## SPCC126.12 – Protein NIF3 homolog in Schizosaccharomyces pombe [O94404]

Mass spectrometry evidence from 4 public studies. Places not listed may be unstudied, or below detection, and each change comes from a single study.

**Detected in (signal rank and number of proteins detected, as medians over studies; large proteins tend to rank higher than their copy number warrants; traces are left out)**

- cultured cells [#1600 of 3000 (2 studies, 1400 to 1800)]

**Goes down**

- thiamine (6 h, slp1 repression) vs 0 h — fission yeast p41-nmt1:slp1 cells grown in EMM — 1.6x (n=4)
- phosphate-free medium for 24 h vs before starvation — Schizosaccharomyces pombe whole-cell lysates — 1.4x